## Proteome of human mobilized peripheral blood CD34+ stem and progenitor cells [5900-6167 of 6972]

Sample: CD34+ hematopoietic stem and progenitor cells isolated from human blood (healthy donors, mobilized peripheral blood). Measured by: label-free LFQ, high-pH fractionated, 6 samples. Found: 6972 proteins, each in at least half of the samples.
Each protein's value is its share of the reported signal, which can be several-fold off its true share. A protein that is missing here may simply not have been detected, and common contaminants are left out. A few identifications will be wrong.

Symbol	Protein id	Amount (ppm)
LPGAT1	Q92604	5.4
TBC1D10A	Q9BXI6	5.4
FTL	P02792	5.4
SOWAHD	A6NJG2	5.4
MITD1	Q8WV92	5.4
C15orf39	Q6ZRI6	5.4
MED25	Q71SY5	5.4
NAA20	P61599	5.3
APPL2	Q8NEU8	5.3
TRMT10A	Q8TBZ6	5.3
RPS6KB2	Q9UBS0	5.3
SGK3	Q96BR1	5.3
GOLGA8N/GOLGA8O	F8WBI6	5.3
PABIR2	Q7Z309	5.3
ZC2HC1A	Q96GY0	5.3
MRPS24	Q96EL2	5.3
FBXO4	Q9UKT5	5.3
RETSAT	Q6NUM9	5.3
GNPTAB	Q3T906	5.3
PET100	P0DJ07	5.3
ATP6AP2	O75787	5.3
TUT1	Q9H6E5	5.2
MRTFA	Q969V6	5.2
ARK2N	Q96B23	5.2
FUT8	Q9BYC5	5.2
PLEKHF1	Q96S99	5.2
GNG7	O60262	5.2
TESC	Q96BS2	5.2
OFD1	O75665	5.2
VTI1A	Q96AJ9	5.2
RBP7	Q96R05	5.2
PRXL2B	Q8TBF2	5.2
SKA1	Q96BD8	5.2
RBM38	Q9H0Z9	5.2
NR1H2	P55055	5.2
KSR1	Q8IVT5	5.2
POGK	Q9P215	5.2
CRCP	O75575	5.2
CD58	P19256	5.1
PPP1R3E	Q9H7J1	5.1
ARL6IP6	Q8N6S5	5.1
ERAL1	O75616	5.1
MOSPD2	Q8NHP6	5.1
GCSAML	Q5JQS6	5.1
HDAC10	Q969S8	5.1
ACOX2	Q99424	5.1
TEX30	Q5JUR7	5.1
MBTD1	Q05BQ5	5.1
KIDINS220	Q9ULH0	5.1
IFT122	Q9HBG6	5.1
ORAI1	Q96D31	5.1
MNT	Q99583	5.1
XAF1	Q6GPH4	5.1
VGLL4	Q14135	5.1
CST7	O76096	5
RECQL4	O94761	5
PBX1	P40424	5
HCCS	P53701	5
CASS4	Q9NQ75	5
PKNOX1	P55347	5
MED26	O95402	5
DTWD2	Q8NBA8	5
PSMG4	Q5JS54	5
XPO6	Q96QU8	5
HSD17B7	P56937	5
GAPT	Q8N292	5
PIEZO1	Q92508	5
PIGN	O95427	5
PPDPF	Q9H3Y8	5
TTC7A	Q9ULT0	5
JAK2	O60674	5
SMG6	Q86US8	5
WDR45B	Q5MNZ6	4.9
CUL7	Q14999	4.9
SHANK1	Q9Y566	4.9
TRPT1	Q86TN4	4.9
CEP63	Q96MT8	4.9
ZNF660	Q6AZW8	4.9
TMEM131	Q92545	4.9
RAD9A	Q99638	4.9
MPLKIP	Q8TAP9	4.9
CENPT	Q96BT3	4.9
ADAM8	P78325	4.9
MARCHF5	Q9NX47	4.9
KHNYN	O15037	4.9
PLAUR	Q03405	4.9
SPATS2	Q86XZ4	4.9
RPS6KC1	Q96S38	4.9
DPM3	Q9P2X0	4.9
CEBPD	P49716	4.9
NME6	O75414	4.9
MAPK8	P45983	4.9
POLM	Q9NP87	4.9
PHAF1	Q9BSU1	4.9
APOL3	O95236	4.9
POLE4	Q9NR33	4.8
RGS19	P49795	4.8
NUDT11	Q96G61	4.8
DDX19B	Q9UMR2	4.8
CACUL1	Q86Y37	4.8
GIGYF1	O75420	4.8
TMEM201	Q5SNT2	4.8
SMIM12	Q96EX1	4.8
RPP14	O95059	4.8
GHITM	Q9H3K2	4.8
PRDM15	P57071	4.8
MAN2B2	Q9Y2E5	4.8
MIB1	Q86YT6	4.8
GPSM3	Q9Y4H4	4.7
GRB10	Q13322	4.7
PHKA1	P46020	4.7
TXNL4B	Q9NX01	4.7
AP4S1	Q9Y587	4.7
SNRK	Q9NRH2	4.7
RFFL	Q8WZ73	4.7
BCL9L	Q86UU0	4.7
MED11	Q9P086	4.7
CRADD	P78560	4.7
MKNK1	Q9BUB5	4.7
SLC15A4	Q8N697	4.7
FGD4	Q96M96	4.7
CAND2	O75155	4.7
TMEM65	Q6PI78	4.7
SETDB2	Q96T68	4.7
NGRN	Q9NPE2	4.7
TTC7B	Q86TV6	4.7
POLE2	P56282	4.7
ZNF524	Q96C55	4.7
PON2	Q15165	4.7
EI24	O14681	4.7
BUD23	O43709	4.7
PITPNC1	Q9UKF7	4.7
PDCD2	Q16342	4.7
TAF9B	Q9HBM6	4.7
KAT2A	Q92830	4.7
GBP5	Q96PP8	4.6
TMOD2	Q9NZR1	4.6
DENND11	A4D1U4	4.6
NUDT18	Q6ZVK8	4.6
OSBPL5	Q9H0X9	4.6
TCEANC2	Q96MN5	4.6
GNA12	Q03113	4.6
EVI5L	Q96CN4	4.6
NAF1	Q96HR8	4.6
ZER1	Q7Z7L7	4.6
MFSD10	Q14728	4.6
ZFPM1	Q8IX07	4.6
CDKN1B	P46527	4.6
ISCA1	Q9BUE6	4.6
SNX29	Q8TEQ0	4.6
GRAMD1A	Q96CP6	4.6
UBR3	Q6ZT12	4.6
BCORL1	Q5H9F3	4.6
KLHL6	Q8WZ60	4.6
ZNF581	Q9P0T4	4.6
POLL	Q9UGP5	4.6
FBH1	Q8NFZ0	4.6
NCSTN	Q92542	4.6
HOOK1	Q9UJC3	4.6
NOPCHAP1	Q8N5I9	4.6
SLC12A2	P55011	4.6
EMC10	Q5UCC4	4.6
BORCS8	Q96FH0	4.6
TMEM70	Q9BUB7	4.5
RPUSD4	Q96CM3	4.5
SMAD5	Q99717	4.5
AHR	P35869	4.5
LILRB4	Q8NHJ6	4.5
NAA40	Q86UY6	4.5
GIPC2	Q8TF65	4.5
LIN37	Q96GY3	4.5
GAN	Q9H2C0	4.5
METTL18	O95568	4.5
CEP68	Q76N32	4.5
DCP2	Q8IU60	4.5
ATP11C	Q8NB49	4.5
PACS2	Q86VP3	4.5
DHRS7B	Q6IAN0	4.5
C1orf198	Q9H425	4.5
BCL2L1	Q07817	4.5
CBX6	O95503	4.5
CEP97	Q8IW35	4.5
PRKCH	P24723	4.5
BANK1	Q8NDB2	4.4
EAPP	Q56P03	4.4
PTK2	Q05397	4.4
PLCB1	Q9NQ66	4.4
PROSER2	Q86WR7	4.4
ZDHHC13	Q8IUH4	4.4
ANAPC10	Q9UM13	4.4
ZNF174	Q15697	4.4
KIF22	Q14807	4.4
PICK1	Q9NRD5	4.4
PRSS57	Q6UWY2	4.4
ALKBH3	Q96Q83	4.4
LPCAT4	Q643R3	4.4
RANBP6	O60518	4.4
C7orf25	Q9BPX7	4.4
ATP23	Q9Y6H3	4.4
CHFR	Q96EP1	4.4
ZNF501	Q96CX3	4.4
SFT2D3	Q587I9	4.3
ACBD7	Q8N6N7	4.3
AAGAB	Q6PD74	4.3
ZDHHC20	Q5W0Z9	4.3
HSF2	Q03933	4.3
METTL5	Q9NRN9	4.3
MIB2	Q96AX9	4.3
NFIA	Q12857	4.3
SCMH1	Q96GD3	4.3
IL17RA	Q96F46	4.3
CTU2	Q2VPK5	4.3
PEX16	Q9Y5Y5	4.3
IP6K1	Q92551	4.3
AKR1C1	Q04828	4.3
FANCA	O15360	4.3
ICE1	Q9Y2F5	4.3
SLC35E1	Q96K37	4.3
PTDSS2	Q9BVG9	4.3
RFX3	P48380	4.3
HHEX	Q03014	4.3
ZNF746	Q6NUN9	4.3
KIF16B	Q96L93	4.3
ATR	Q13535	4.2
MSL3	Q8N5Y2	4.2
FAM193A	P78312	4.2
TEFM	Q96QE5	4.2
CNOT8	Q9UFF9	4.2
SOS1	Q07889	4.2
ATG4C	Q96DT6	4.2
MTERF4	Q7Z6M4	4.2
WDR73	Q6P4I2	4.2
CRHBP	P24387	4.2
FTSJ1	Q9UET6	4.2
BPI	P17213	4.2
LRRC8C	Q8TDW0	4.2
ZHX1	Q9UKY1	4.2
POMP	Q9Y244	4.2
TMED3	Q9Y3Q3	4.1
ZNF317	Q96PQ6	4.1
CMTR2	Q8IYT2	4.1
RPP25L	Q8N5L8	4.1
RBKS	Q9H477	4.1
ERMAP	Q96PL5	4.1
HMMR	O75330	4.1
INSR	P06213	4.1
TIMMDC1	Q9NPL8	4.1
MCL1	Q07820	4.1
ANKRD10	Q9NXR5	4.1
SMIM20	Q8N5G0	4.1
CENPH	Q9H3R5	4.1
MRPL54	Q6P161	4.1
MRPS21	P82921	4.1
PTRH1	Q86Y79	4.1
OGFOD2	Q6N063	4.1
OGFOD3	Q6PK18	4.1
UPF3A	Q9H1J1	4.1
TMOD1	P28289	4.1
SLC12A7	Q9Y666	4.1
RAB11FIP3	O75154	4.1
TM9SF1	O15321	4.1
BICRAL	Q6AI39	4.1
NAGLU	P54802	4.1
ZFAND5	O76080	4.1
MAP3K6	O95382	4
AGFG2	O95081	4
OCLN	Q16625	4
ITGA2	P17301	4